## Slc43a2 Large neutral amino acids transporter small subunit 4, Rattus norvegicus

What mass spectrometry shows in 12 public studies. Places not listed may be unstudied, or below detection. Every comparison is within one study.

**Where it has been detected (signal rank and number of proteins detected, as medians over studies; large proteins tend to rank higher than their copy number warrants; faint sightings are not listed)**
kidney | rank 1300 of 5100 (3 studies, 1100 to 2200)
kidney tubules | rank 2000 of 5900 (1 study)
INS-1E cells | rank 2900 of 10000 (1 study)
glomerulus | rank 2300 of 6200 (1 study)
submandibular gland | rank 2800 of 4700 (1 study)
hippocampus | rank 3900 of 7300 (2 studies, 3000 to 4800)
neurointermediate lobe of pituitary | rank 4300 of 7400 (2 studies, 4100 to 4500)
frontal cortex | rank 4100 of 6700 (1 study)

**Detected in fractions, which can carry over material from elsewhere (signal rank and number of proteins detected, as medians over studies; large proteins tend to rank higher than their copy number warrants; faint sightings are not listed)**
INS-1E cells, nucleus | rank 1400 of 9300 (1 study)
INS-1E cells, membranes | rank 2700 of 9300 (1 study)

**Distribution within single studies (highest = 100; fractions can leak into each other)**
kidney 100, testis 2
fractions of INS-1E cells: nucleus 100, whole 30, membranes 29, cytoplasm 3

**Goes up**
1 day of differentiation vs undifferentiated myoblasts, in membrane-enriched fraction of rat L6 myoblast cell line differentiated into myotubes: 2.2x (n=3)
3 days of differentiation vs undifferentiated myoblasts, in membrane-enriched fraction of rat L6 myoblast cell line differentiated into myotubes: 3.5x (n=3)
7-day myotubes vs undifferentiated myoblasts, in membrane-enriched fraction of rat L6 myoblast cell line differentiated into myotubes: 2.7x (n=3)

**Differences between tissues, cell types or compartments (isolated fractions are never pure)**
cytoplasm vs total lysate, in Rattus norvegicus INS-1E cells: 15x lower (n=3)
nucleus vs total lysate, in Rattus norvegicus INS-1E cells: 3.2x higher (n=3)
kidney vs liver, in Rattus norvegicus: quantified only in kidney (n=3)
lung vs kidney, in Rattus norvegicus: quantified only in kidney (n=4)
testis vs kidney, in Rattus norvegicus: 41x lower (n=4)